# Heat shock 70 kDa protein 6, chloroplastic (HSP70-6) in Arabidopsis thaliana

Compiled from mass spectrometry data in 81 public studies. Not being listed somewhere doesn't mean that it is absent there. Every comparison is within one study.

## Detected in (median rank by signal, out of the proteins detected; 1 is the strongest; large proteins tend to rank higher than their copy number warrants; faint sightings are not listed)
shoot	#60 of 4100 (6 studies, 16 to 130)
rosette	#47 of 2500 (5 studies, 42 to 68)
seedling	#59 of 3800 (20 studies, middle half 38 to 110)
leaf epidermis (Arabidopsis thaliana with Fusarium graminearum)	#77 of 3600 (1 study)
whole plant	#97 of 4600 (5 studies, 60 to 410)
leaf epidermis	#89 of 3700 (1 study)
seedling (Arabidopsis thaliana with Actinacidiphila cocklensis)	#92 of 2400 (1 study)
seedling (Arabidopsis thaliana with Actinacidiphila bryophytorum)	#94 of 2400 (1 study)
cell suspension culture	#140 of 4800 (1 study)
leaf	#94 of 2100 (17 studies, middle half 68 to 160)
root	#260 of 4800 (7 studies, 120 to 640)
mature pollen	#230 of 3700 (1 study)
seed	#150 of 1400 (3 studies, 150 to 260)
cultured cells	#230 of 3500 (3 studies, 170 to 240)
dry seed	#270 of 2800 (1 study)
embryo	#390 of 1900 (1 study)

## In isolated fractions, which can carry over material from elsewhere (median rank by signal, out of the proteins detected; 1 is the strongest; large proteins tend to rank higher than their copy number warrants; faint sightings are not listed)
seedling, heat-stable proteome	#8 of 650 (1 study)
cotyledon, soluble fraction	#25 of 1800 (1 study)
leaf, ammonium sulfate fraction	#36 of 1300 (1 study)
leaf, chloroplasts	#38 of 1400 (1 study)
germinating seed, heat-stable proteome	#35 of 490 (1 study)
leaf, cell wall	#100 of 2300 (1 study)
leaf, apoplastic fluid	#96 of 1300 (1 study)
hypocotyl, cytosol	#140 of 2900 (1 study)
leaf, membranes	#150 of 2600 (1 study)
leaf, soluble fraction	#160 of 2000 (2 studies, 130 to 190)
cell suspension culture, soluble fraction	#310 of 6000 (1 study)
leaf apoplast, apoplastic fluid (Arabidopsis thaliana with Albugo laibachii)	#210 of 2000 (1 study)
leaf apoplast, apoplastic fluid	#210 of 1800 (1 study)
seed, polysomes	#400 of 5300 (1 study)
seed, monosomes	#520 of 6300 (1 study)
leaf apoplast, apoplastic fluid (Arabidopsis thaliana with Albugo candida)	#340 of 2000 (1 study)
leaf nuclei, nuclear extract	#350 of 1600 (1 study)
chloroplasts	#590 of 3700 (1 study)
shoot, thylakoids	#670 of 2600 (1 study)
inflorescence, nuclei-enriched extract	#850 of 3200 (1 study)

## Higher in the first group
seeds of Arabidopsis thaliana Col-0; 48 h vs 26 h after imbibition: 1.7-fold (n=3)
seeds of Arabidopsis thaliana Col-0; 72 h vs 48 h after imbibition: 1.8-fold (n=3)
seedlings of Arabidopsis thaliana Col-0; gun1-101 clpc1 double mutant (20 days) vs wild type (11 days): 1.6-fold (n=3)
whole seedlings of Arabidopsis thaliana Col-0 grown 3 days in the dark; 24 h white light vs 0 h (etiolated): 2.7-fold (n=3)
whole seedlings of Arabidopsis thaliana Col-0 grown 3 days in the dark; 48 h white light vs 0 h (etiolated): 3.9-fold (n=3)
whole seedlings of Arabidopsis thaliana Col-0 grown 3 days in the dark; 72 h white light vs 0 h (etiolated): 4.3-fold (n=3)
whole seedlings of Arabidopsis thaliana Col-0 grown 3 days in the dark; 96 h white light vs 0 h (etiolated): 4.3-fold (n=3)
axenic Arabidopsis thaliana seedlings grown in vitro for 24 days; chs5 mutant vs Col-0 wild type, both mock-inoculated: 1.6-fold (n=3)

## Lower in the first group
seedlings of Arabidopsis thaliana Col-0; 150 mM NaCl for 2 days vs untreated, in Col-0: 1.6-fold (n=3)
6-day-old Arabidopsis thaliana Col-0 seedlings; lincomycin vs untreated, in Col-0: 1.7-fold (n=3)
6-day-old Arabidopsis thaliana gun1-102 mutant seedlings; lincomycin vs untreated, in gun1-102 mutant: 1.7-fold (n=3)
Arabidopsis thaliana Col-0 plants; nitrogen starvation vs control with nitrogen: 1.6-fold (n=4)
Arabidopsis thaliana plants; nitrogen starvation vs control with nitrogen, in atg5 knockout: 1.9-fold (n=4)
Arabidopsis thaliana plants; nitrogen starvation vs control with nitrogen, in atg8 nine-gene mutant: 1.7-fold (n=4)

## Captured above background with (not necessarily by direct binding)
anti-GFP pull-downs from 14-day-old Arabidopsis thaliana seedlings; NFU1-GFP pull-down vs GFP alone: 3.5-fold (n=4)
streptavidin pull-downs of biotinylated proteins from Arabidopsis thaliana seedlings; Turbo-FMT pull-down vs Turbo-YFP pull-down: 3.4-fold (n=2)
anti-GFP pull-downs from total extracts of 10-day-old Arabidopsis thaliana seedlings; ACINUS-VENUS-TurboID pull-down vs YFP-TurboID control pull-down: 2.2-fold (n=3)